Amuc_2119 (ATPase associated with various cellular activities AAA_3), Akkermansia muciniphila

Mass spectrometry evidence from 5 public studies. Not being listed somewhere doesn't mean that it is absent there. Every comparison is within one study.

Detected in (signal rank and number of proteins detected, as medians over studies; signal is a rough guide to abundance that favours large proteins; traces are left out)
cultured cells — #410 of 710 (3 studies, 240 to 430)
feces (Mus musculus with Bacteroides caecimuris with Akkermansia muciniphila) — #2500 of 3900 (1 study)

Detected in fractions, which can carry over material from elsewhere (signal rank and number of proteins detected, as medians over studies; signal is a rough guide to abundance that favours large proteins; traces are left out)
cultured cells, extracellular vesicles — #100 of 1200 (1 study)

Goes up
feces of gnotobiotic mice colonized with Bacteroides caecimuris | added Akkermansia muciniphila vs Bacteroides caecimuris alone, in control mice | quantified only in wild type, +Akkermansia (n=6)

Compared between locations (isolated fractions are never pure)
secreted fractions of Akkermansia muciniphila culture medium | extracellular vesicles vs EV-free supernatant | 2.8-fold higher (n=3)